# ZEAMMB73_Zm00001d004855 Actin-7, Zea mays

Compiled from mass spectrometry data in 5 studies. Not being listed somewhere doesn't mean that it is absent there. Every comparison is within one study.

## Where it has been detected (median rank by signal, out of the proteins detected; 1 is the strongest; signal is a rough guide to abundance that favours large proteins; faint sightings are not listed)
  root (Zea mays with Herbaspirillum seropedicae) [no. 110 of 1000 (1 study)]
  callus [no. 150 of 1400 (1 study)]
  embryo [no. 170 of 1700 (1 study)]
  root [no. 700 of 3700 (2 studies, 22 to 1400)]
  leaf (Zea mays with Bipolaris maydis) [no. 320 of 680 (1 study)]

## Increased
  callus induced from mature embryo (one month) vs mature embryo [callus induced in culture from mature zygotic embryos of maize Tuxpeño VS-535 vs mature zygotic embryos of maize Tuxpeño VS-535]: 2.2× (n=3)

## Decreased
  mature embryo vs immature embryo [mature zygotic embryos of maize Tuxpeño VS-535 vs immature zygotic embryos of maize Tuxpeño VS-535]: 1.5× (n=3)